Drosophila melanogaster SP, Accessory gland-specific peptide 70A [P05623]

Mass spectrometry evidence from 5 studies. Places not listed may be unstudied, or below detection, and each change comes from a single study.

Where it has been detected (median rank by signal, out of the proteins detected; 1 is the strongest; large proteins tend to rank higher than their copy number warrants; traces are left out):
- male accessory gland	#6 of 1500 (1 study)
- female reproductive tract	#8 of 1700 (1 study)
- whole body	#290 of 4300 (2 studies, 160 to 410)
- testis	#3500 of 5700 (1 study)

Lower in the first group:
- dissected guts of adult male Drosophila melanogaster; P. entomophila infection (6 h) vs uninfected: 4.6x (n=5)
- dissected guts of adult male Drosophila melanogaster; P. entomophila infection (16 h) vs uninfected: 4.5x (n=5)
- whole Drosophila melanogaster flies; germ-free vs conventionally reared: 5.1x (n=3)